## BT_0898 – ATP-dependent Clp protease, Bacteroides thetaiotaomicron

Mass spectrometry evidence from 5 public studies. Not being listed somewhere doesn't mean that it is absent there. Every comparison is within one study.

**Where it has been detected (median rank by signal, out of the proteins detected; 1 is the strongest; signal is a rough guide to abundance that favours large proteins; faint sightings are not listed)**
* cultured cells (Bacteroides thetaiotaomicron with Agathobacter rectalis) — #730 of 2000 (1 study)
* cultured cells — #800 of 1900 (4 studies, 550 to 1200)

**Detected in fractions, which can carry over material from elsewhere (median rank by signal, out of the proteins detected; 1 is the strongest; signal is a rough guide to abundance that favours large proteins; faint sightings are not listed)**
* cultured cells, membranes — #710 of 3200 (1 study)

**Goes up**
* rokA (glucokinase) deletion vs wild type [whole cells of Bacteroides thetaiotaomicron VPI-5482]: 4× (n=5)
* rokA deletion in ppGpp0 background vs ppGpp0 alone [whole cells of Bacteroides thetaiotaomicron VPI-5482]: 1.9× (n=6)

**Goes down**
* egg-white protein vs glucose as sole carbon source [Bacteroides thetaiotaomicron VPI-5482 cultures in minimal medium]: 3.6× (n=3)
* mucin vs glucose as sole carbon source [Bacteroides thetaiotaomicron VPI-5482 cultures in minimal medium]: 4× (n=3)
* soy protein vs glucose as sole carbon source [Bacteroides thetaiotaomicron VPI-5482 cultures in minimal medium]: 2.6× (n=3)
* co-culture with Agathobacter rectalis vs mono-culture [Bacteroides thetaiotaomicron grown anaerobically in mGAM medium]: 1.5× (n=4)